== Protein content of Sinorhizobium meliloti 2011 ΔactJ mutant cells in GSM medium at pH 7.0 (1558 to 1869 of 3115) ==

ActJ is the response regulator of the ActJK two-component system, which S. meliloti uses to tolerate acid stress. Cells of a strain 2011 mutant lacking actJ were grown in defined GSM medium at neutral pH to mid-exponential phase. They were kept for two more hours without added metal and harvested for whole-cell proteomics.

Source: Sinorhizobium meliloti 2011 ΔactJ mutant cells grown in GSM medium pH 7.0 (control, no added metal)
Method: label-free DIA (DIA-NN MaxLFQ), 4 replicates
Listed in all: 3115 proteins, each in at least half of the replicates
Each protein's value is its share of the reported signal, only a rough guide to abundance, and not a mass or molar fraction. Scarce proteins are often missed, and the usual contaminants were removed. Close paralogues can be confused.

acsA3 (Probable acetyl-CoA synthetase): 61 ppm; SMc01047 (Probable branched-chain-amino-acid aminotransferase): 61 ppm; SMc02383 (Hypothetical transmembrane protein): 61 ppm; SMc02114 (Hydrolase): 61 ppm; SMc03265 (D-amino acid dehydrogenase): 61 ppm; SM_b20706 (Amino acid uptake ABC transporter periplasmic solute-binding protein): 61 ppm; SMc00977 (Acyl-CoA dehydrogenase): 61 ppm; SMc01600 (N-formylglutamate amidohydrolase): 60 ppm; SMc04089 (Heparinase): 60 ppm; glgX1 (Probable glycogen debranching enzyme): 60 ppm; SMc03844 (DUF2794 domain-containing protein): 60 ppm; xthA2 (Exodeoxyribonuclease III): 60 ppm.
SMc01849 (Probable beta-lactamase): 60 ppm; iolC (Sugar kinase): 60 ppm; lppB (Lipoprotein): 60 ppm; RB1166 (5-hydroxyisourate hydrolase 2): 60 ppm; SMc01828 (Multidrug resistance protein): 60 ppm; RA0936 (Uncharacterized protein RA0936): 60 ppm; puuB (Gamma-glutamylputrescine oxidoreductase): 60 ppm; SMc00742 (BioF2-like acetyltransferase domain-containing protein): 60 ppm; SMc03819 (Cyclic nucleotide-binding domain-containing protein): 60 ppm; folE (GTP cyclohydrolase 1): 60 ppm; SMc03988 (DUF1192 domain-containing protein): 60 ppm; SMa0353 (Transcriptional regulator, LysR family): 59 ppm.
hisC3 (Histidinol-phosphate aminotransferase 3): 59 ppm; nnrE (Bifunctional NAD(P)H-hydrate repair enzyme): 59 ppm; tlyC (CBS domain-containing protein): 59 ppm; aglG (Alpha-glucoside transport system permease protein AglG): 59 ppm; SM_b21481 (CBS domain-containing protein): 59 ppm; choV (Choline ABC transporter, ATP-binding component): 59 ppm; SMc01542 (Uncharacterized protein): 59 ppm; SMc04241 (Probable ferripyochelin binding protein): 59 ppm; SMc02632 (HD domain-containing protein): 59 ppm; SMc04439 (ABC-transporter ATP-binding protein): 59 ppm; SMc00976 (Enoyl-CoA hydratase): 59 ppm; SMc02051 (DUF1127 domain-containing protein): 59 ppm.
SMc02844 (Probable transcriptional regulator): 59 ppm; SMc01782 (Ubiquinol-cytochrome c chaperone domain-containing protein): 58 ppm; leuA2 ((R)-citramalate synthase): 58 ppm; ntrY (histidine kinase): 58 ppm; dapA2 (Dihydrodipicolinate synthase protein): 58 ppm; SMc01118 (Peptidase): 58 ppm; SMc04882 (Transcription regulator LysR family): 58 ppm; SM_b20312 (Probable dihydroxyacetone kinase): 58 ppm; edd (Phosphogluconate dehydratase): 57 ppm; SMc00655 (Flagellar export protein FliJ): 57 ppm; SM_b20148 (Probable transcriptional regulator): 57 ppm; SMc03901 (Uncharacterized protein): 57 ppm.
SMc03867 (Thiamin pyrophosphokinase thiamin-binding domain-containing protein): 57 ppm; SMc02734 (Uncharacterized protein): 57 ppm; SM_b20684 (Cupin 2 conserved barrel domain-containing protein): 57 ppm; SMc04117 (Conserved hypothetical transmembrane protein): 57 ppm; SMc02415 (Allantoin ABC transporter, periplasmic solute-binding component): 57 ppm; SMc01558 (SnoaL-like domain-containing protein): 57 ppm; folB (7,8-dihydroneopterin aldolase): 57 ppm; thyA (Thymidylate synthase): 56 ppm; SMc00731 (Corrinoid adenosyltransferase): 56 ppm; SM_b21035 (HTH cro/C1-type domain-containing protein): 56 ppm; SMa0466 (ABC transporter, periplasmic solute-binding protein): 56 ppm; lpsB (Lipopolysaccharide core biosynthesis mannosyltransferase LpsB): 56 ppm.
SMc03169 (Transcription regulator TetR family): 56 ppm; SMc01595 (histidine kinase): 56 ppm; SM_b20457 (Transcriptional regulator TRANSCRIPTION REGULATOR protein): 56 ppm; pqqC (Pyrroloquinoline-quinone synthase): 56 ppm; feuQ (histidine kinase): 56 ppm; phoB (Phosphate regulon transcriptional regulatory protein PhoB): 56 ppm; SMc01768 (Transcription regulator MarR family): 56 ppm; aglA (Probable alpha-glucosidase): 55 ppm; SMa5034 (ChrR-like cupin domain-containing protein): 55 ppm; slyX (Protein SlyX homolog): 55 ppm; SMc00361 (AB hydrolase-1 domain-containing protein): 55 ppm; SMc00167 (Conserved hypothetical signal peptide protein): 55 ppm.
SMa2075 (ABC transporter, periplasmic solute-binding protein): 55 ppm; cobA (uroporphyrinogen-III C-methyltransferase): 55 ppm; SMc00603 (Oxidoreductase, short chain dehydrogenase/reductase family): 55 ppm; mtlK (Probable mannitol 2-dehydrogenase): 55 ppm; SMa1961 (Polyhydroxybutyrate depolymerase): 55 ppm; SMa1697 (Transcriptional regulator): 55 ppm; SMa1353 (Isomerase): 55 ppm; SMc03143 (Class I SAM-dependent methyltransferase): 55 ppm; SMc03800 (YbaK/aminoacyl-tRNA synthetase-associated domain-containing protein): 54 ppm; SMc00680 (NADP-dependent alcohol dehydrogenase): 54 ppm; frcR (Transcriptional regulator, ROK family): 54 ppm; SM_b21454 (1,4-alpha-glucan branching enzyme): 54 ppm.
SMc01806 (Enoyl CoA hydratase): 54 ppm; SMa1833 (Dehydrogenase): 54 ppm; SMc01439 (CASTOR ACT domain-containing protein): 54 ppm; SMc02700 (tRNA-nucleotidyltransferase/poly(A) polymerase): 54 ppm; SM_b20712 (ABC transporter, periplasmic solute-binding protein): 54 ppm; pldB (Probable lysophospholipase L2 protein): 54 ppm; dnaG (DNA primase): 54 ppm; SM_b20447 (Diguanylate cyclase/phosphodiesterase): 54 ppm; exoW (Succinoglycan biosynthesis protein ExoW): 54 ppm; potG (Spermidine/putrescine import ATP-binding protein PotA): 54 ppm; SMc02706 (Conserved hypothetical transmembrane protein): 54 ppm; SM_b21004 (YdhG-like domain-containing protein): 54 ppm.
SMa0594 (Helix-turn-helix domain-containing protein): 53 ppm; SMa0078 (Transcriptional regulator, LacI family): 53 ppm; SMa1654 (Transcriptional regulator, GntR family): 53 ppm; SM_b20167 (Quinoprotein dehydrogenase-associated SoxYZ-like carrier): 53 ppm; SMc04293 (Peptide-binding periplasmic ABC transporter): 53 ppm; alr (Alanine racemase): 53 ppm; SMa2385 (ABC transporter ATP-binding protein): 53 ppm; SMc04054 (VOC domain-containing protein): 53 ppm; SMc00991 (Spermidine/putrescine ABC transporter): 53 ppm; SMc00651 (DUF1134 domain-containing protein): 53 ppm; SMc01159 (FAD/NAD(P)-binding domain-containing protein): 53 ppm; cobN (Probable Aerobic cobaltochelatase CobN subunit): 53 ppm.
cysH (Adenosine 5'-phosphosulfate reductase): 53 ppm; SMc00783 (Hypothetical transmembrane protein): 53 ppm; agpB (AgpB): 52 ppm; SMc04348 (Transcription regulator, TetR family): 52 ppm; SM_b20805 (Glycosyltransferase protein): 52 ppm; R02095 (Uncharacterized protein R02095): 52 ppm; SMc01418 (Hypothetical signal peptide protein): 52 ppm; SMc04222 (DUF1778 domain-containing protein): 52 ppm; SMc03140 (Transcription regulator GntR family): 52 ppm; SMc00820 (Transcriptional regulator): 52 ppm; SM_b21441 (CBS domain-containing protein): 52 ppm; cobF (Precorrin-6A synthase [deacetylating]): 52 ppm.
SMc02845 (Resistance protein): 52 ppm; SMc01793 (Glycosyltransferase): 52 ppm; chvG (Sensor protein ChvG): 52 ppm; SMc00512 (Peptidase T4): 51 ppm; glcE (Probable glycolate oxidase subunit): 51 ppm; deaD (ATP-dependent RNA helicase): 51 ppm; mcpZ (Probable methyl-accepting chemotaxis protein): 51 ppm; cysP1 (ABC-type sulfate transport system, periplasmic component): 51 ppm; sun2 (Probable Sun protein (FMU protein), (Ribosomal RNA small subunit methyltransferase B, rRNA (Cytosine-C(5)-)-methyltransferase)): 51 ppm; SMc02025 (Periplasmic dipeptide transport protein): 51 ppm; SMc00610 (Hydrolase): 51 ppm; pdxA (4-hydroxythreonine-4-phosphate dehydrogenase): 51 ppm.
pdxH (Pyridoxine/pyridoxamine 5'-phosphate oxidase): 51 ppm; ttuD1 (Hydroxypyruvate reductase): 51 ppm; SMc01795 (Surface polysaccharide transport protein): 51 ppm; SM_b20851 (Transcriptional regulator, sorC family protein): 51 ppm; fdx (Probable ferredoxin, 2FE-2S FdII electron transport iron-sulfur protein): 51 ppm; SMc00302 (MIP18 family-like domain-containing protein): 51 ppm; SMa2041 (Oxidoreductase): 51 ppm; SM_b21113 (L-fuconate dehydratase): 50 ppm; prmA (Ribosomal protein L11 methyltransferase): 50 ppm; tlpA (Thiol:disulfide interchange redox-active center transmembrane protein): 50 ppm; aapM (Probable general L-amino acid transport permease ABC transporter): 50 ppm; SM_b21504 (Chitooligosaccharide deacetylase): 50 ppm.
SMc01810 ((S)-ureidoglycine aminohydrolase cupin domain-containing protein): 50 ppm; SMc01658 (Ferric iron reductase): 50 ppm; bkdB (Dihydrolipoamide acetyltransferase component of pyruvate dehydrogenase complex): 50 ppm; SM_b20036 (ABC transporter, periplasmic solute-binding protein): 50 ppm; rimM (Ribosome maturation factor RimM): 49 ppm; SMc02787 (Hypothetical transmembrane protein): 49 ppm; SM_b20771 (Tricarboxylate transporter): 49 ppm; nuoM (Probable NADH dehydrogenase I chain M transmembrane protein): 49 ppm; SMa2077 (Oxidoreductase): 49 ppm; SMc01120 (UspA domain-containing protein): 49 ppm; R01522 (Deoxyguanosinetriphosphate triphosphohydrolase-like protein): 49 ppm; bioB (Biotin transporter): 49 ppm.
SMc04312 (Type II toxin-antitoxin system ParD family antitoxin): 49 ppm; SMa1358 (Lyase): 49 ppm; SMc02384 (Glycosyltransferase transmembrane protein): 49 ppm; tesB (Probable acyl-CoA thioesterase II): 49 ppm; SMc00722 (Hypothetical transmembrane protein): 49 ppm; SMc00028 (Hypothetical transmembrane protein): 49 ppm; cyaG2 (Adenylate cyclase protein): 48 ppm; glxB (Glutamine amidotransferase-like protein GlxB): 48 ppm; SMc01204 (Probable short-chain dehydrogenase): 48 ppm; SMa1727 (Alpha/beta hydrolase fold protein): 48 ppm; SM_b21269 (ABC transporter): 48 ppm; rsfS (Ribosomal silencing factor RsfS): 48 ppm.
dppC1 (Amino acid or peptide ABC transporter, permease component): 48 ppm; SM_b21203 (Esteraselipase/thioesterase protein): 48 ppm; SMc00969 (Histone deacetylase domain-containing protein): 48 ppm; rpoE2 (RNA polymerase sigma factor): 48 ppm; SMc02340 (Transcription regulator GntR family): 47 ppm; SMc02620 (HTH-type transcriptional regulator): 47 ppm; SM_b20508 (L-arabinose-binding periplasmic protein): 47 ppm; SM_b20808 (Membrane-anchored protein): 47 ppm; SM_b20751 (3-hydroxyisobutyrate dehydrogenase): 47 ppm; SM_b20307 (Dihydroxyacetone kinase protein): 47 ppm; SMa0067 (ABC transporter, periplasmic solute-binding protein): 47 ppm; corA2 (Probable magnesium and cobalt transport transmembrane protein): 47 ppm.
SMc03999 (DUF465 domain-containing protein): 47 ppm; SMc01516 (DUF2325 domain-containing protein): 47 ppm; aglR (HTH-type transcriptional regulator AglR): 47 ppm; SMa0312 (SnoaL-like domain-containing protein): 47 ppm; SM_b20813 (ABC transporter, ATP-binding and permease components): 47 ppm; tatC (Sec-independent protein translocase protein TatC): 47 ppm; SMc00128 (Hypothetical transmembrane protein): 47 ppm; hutG (Formiminoglutamase protein): 47 ppm; sqdD (Glycosyltransferase): 47 ppm; SMc00229 (Hypothetical transmembrane protein): 47 ppm; SMc00525 (Hypothetical transmembrane protein): 47 ppm; SMc03023 (DUF1217 domain-containing protein): 47 ppm.
smoK (C6 polyol ABC transporter, ATP-binding component): 47 ppm; cobQ (Cobyric acid synthase): 46 ppm; djlA (DnaJ-like protein): 46 ppm; SMc02682 (TetR family transcriptional regulator): 46 ppm; SM_b21013 (VOC domain-containing protein): 46 ppm; SMc03765 (Peptidoglycan binding-like domain-containing protein): 46 ppm; SMc01820 (N-carbamyl-L-amino acid amidohydrolase): 46 ppm; recQ (DNA helicase): 46 ppm; SM_b21433 (Methyl-transferase,S-Adenosyl-L-methionine (SAM)-MTase protein): 46 ppm; SMc01842 (Probable transcriptional regulator): 46 ppm; gabD2 (Succinate-semialdehyde dehydrogenase (NAD(P)+) protein): 46 ppm; SM_b20313 (Glycerone kinase): 46 ppm.
araF (Dihydroxy-acid dehydratase): 46 ppm; pdxK (pyridoxal kinase): 46 ppm; SMc00073 (Thiol:disulfide interchange protein DsbD N-terminal domain-containing protein): 46 ppm; dppD2 (Dipeptide transport ATP-binding ABC transporter): 46 ppm; recN (DNA repair protein RecN): 46 ppm; SMc01819 (Transcription regulator TetR family): 46 ppm; SM_b21254 (Metallo-beta-lactamase domain-containing protein): 46 ppm; SM_b21212 (Uncharacterized protein): 46 ppm; SMc01754 (Multicopper oxidase signal peptide): 46 ppm; SM_b21097 (ABC transporter, periplasmic solute-binding protein): 46 ppm; trmB (tRNA (guanine-N(7)-)-methyltransferase): 45 ppm; SM_b20022 (Dienelactone hydrolase domain-containing protein): 45 ppm.
SMc00699 (J domain-containing protein): 45 ppm; rkpZ2 (LpsZ): 45 ppm; SMc04407 (MFS-type transport protein): 45 ppm; SMc04010 (DUF882 domain-containing protein): 45 ppm; cobO (Corrinoid adenosyltransferase): 45 ppm; SMc02903 (NAD(+) diphosphatase): 45 ppm; SMc02203 (Uncharacterized protein): 45 ppm; SMc01823 (Uracil and uridine ABC transporter, ATP-binding component): 45 ppm; SMc02785 (peptidoglycan lytic exotransglycosylase): 45 ppm; murJ (Probable lipid II flippase MurJ): 45 ppm; SMa2327 (histidine kinase): 45 ppm; SMc00859 (DUF2007 domain-containing protein): 45 ppm.
ispG (4-hydroxy-3-methylbut-2-en-1-yl diphosphate synthase (flavodoxin)): 45 ppm; hemK1 (Release factor glutamine methyltransferase): 45 ppm; birA (biotin--[biotin carboxyl-carrier protein] ligase): 45 ppm; SMc00914 (Probable ferredoxin reductase): 44 ppm; rkpR OR kpsE (RkpR): 44 ppm; SM_b20627 (Type II toxin-antitoxin system RelE/ParE family toxin): 44 ppm; SM_b21480 (DUF982 domain-containing protein): 44 ppm; SM_b20334 (Sulfatase-modifying factor enzyme domain-containing protein): 44 ppm; SMc01131 (Probable SAM dependent methyltransferase): 44 ppm; SMc03106 (Hypothetical transmembrane protein): 44 ppm; SMc01347 (DUF2155 domain-containing protein): 44 ppm; pbp (peptidoglycan glycosyltransferase): 44 ppm.
R00001 (Putative pyruvate, phosphate dikinase regulatory protein): 44 ppm; SM_b20345 (Probable acriflavine family protein): 44 ppm; SMc01535 (AAA family ATPase): 44 ppm; SMa2107 (Transcriptional regulator, LysR family): 44 ppm; SMc00081 (HAD family phosphatase): 43 ppm; lacZ2 (Beta-galactosidase): 43 ppm; SMc01856 (Sarcosine oxidase): 43 ppm; purK (N5-carboxyaminoimidazole ribonucleotide synthase): 43 ppm; SMc00852 (Hypothetical transmembrane signal peptide protein): 43 ppm; SMc03995 (Sel1 repeat family protein): 43 ppm; glgA1 (Glycogen synthase 1): 43 ppm; lgt (Phosphatidylglycerol--prolipoprotein diacylglyceryl transferase): 43 ppm.
eryH (L-erythrulose-1-phosphate isomerase): 43 ppm; potA (Spermidine/putrescine import ATP-binding protein PotA): 43 ppm; SM_b21243 (Sulfotransferase): 43 ppm; SM_b20144 (ABC transporter, periplasmic solute-binding protein): 43 ppm; SMc00150 (Membrane protein): 43 ppm; SM_b20149 (Four-carbon acid sugar kinase family protein): 43 ppm; cobI (Probable precorrin-2 C20-methyltransferase): 42 ppm; lrp (Leucine-responsive regulatory protein): 42 ppm; grxC (Glutaredoxin): 42 ppm; SM_b20838 (Calcium-binding protein): 42 ppm; SMc01193 (TatD family deoxyribonuclease): 42 ppm; SMc02478 (Cell division protein ZapE): 42 ppm.
dac (serine-type D-Ala-D-Ala carboxypeptidase): 42 ppm; SMc02881 (Indoleacetamide hydrolase): 42 ppm; exoF3 (Polysaccharide export outer membrane protein): 42 ppm; SMc04185 (Glycosyltransferase): 42 ppm; hemD (Uroporphyrinogen-III synthase): 42 ppm; SM_b20773 (Transcriptional regulator, GntR family protein): 42 ppm; exsE (ABC transporter protein consisting of fused ATP-binding and permease components): 42 ppm; SMc00262 (3-ketoacyl-CoA thiolase): 42 ppm; R03301 (Probable sugar-binding periplasmic protein): 42 ppm; SMc01812 (Cytochrome P450-like monooxygenase): 42 ppm; pncB (Nicotinate phosphoribosyltransferase): 42 ppm; SMc04233 (Hypothetical DnaJ domain-containing protein): 42 ppm.
nuoL (Probable NADH dehydrogenase I chain L transmembrane protein): 41 ppm; lpsD (Lipopolysaccharide core biosynthesis glycosyltransferase LpsD): 41 ppm; SMc04384 (Oxidoreductase): 41 ppm; exsG (Blue-light-activated histidine kinase): 41 ppm; mnmE (tRNA modification GTPase MnmE): 41 ppm; betC (Choline-sulfatase): 41 ppm; ppx (exopolyphosphatase): 41 ppm; iolD (Malonic semialdehyde oxidative decarboxylase): 41 ppm; SMa1462 (ABC transporter, periplasmic solute-binding protein): 41 ppm; cpaC1 (Pilus assembly protein): 41 ppm; SMc01574 (DUF4432 domain-containing protein): 41 ppm; SMc02229 (Acyl-CoA dehydrogenase): 41 ppm.
sohB (Probable proteinase): 41 ppm; fhs (Formate--tetrahydrofolate ligase): 41 ppm; exoU (Succinoglycan biosynthesis protein ExoU): 40 ppm; gal (D-galactose 1-dehydrogenase): 40 ppm; hmrR2 (Heavy metal-dependent transcription regulator 2): 40 ppm; SMc00739 (N-acetyltransferase domain-containing protein): 40 ppm; nuoB1 (NADH-quinone oxidoreductase subunit B 1): 40 ppm; SM_b20993 (Acyl-CoA dehydrogenase): 40 ppm; rpoE3 (RNA polymerase sigma-E factor (Sigma-24)): 40 ppm; hipO2 (Hippurate hydrolase): 40 ppm; SM_b20568 (ABC transporter, periplasmic solute-binding protein): 40 ppm; SMc01411 (Conserved hypothetical transmembrane protein): 40 ppm.
folP (Dihydropteroate synthase): 40 ppm; SMc02578 (Conserved hypothetical transmembrane protein): 40 ppm; ispA (Probable geranyltranstransferase): 40 ppm; SMc00080 (Probable transcriptional regulator): 40 ppm; SMa1428 (Transcriptional regulator, TetR family): 40 ppm; SMc04299 (AAA+ ATPase domain-containing protein): 40 ppm; gst3 (glutathione transferase): 40 ppm; SMc02631 (MOSC domain-containing protein): 40 ppm; xerD (Tyrosine recombinase XerD): 40 ppm; SMc01792 (Surface polysaccharide biosynthesis glycosyltransferase): 40 ppm; SMc00165 (Probable oxidoreductase): 40 ppm; betA (Oxygen-dependent choline dehydrogenase): 39 ppm.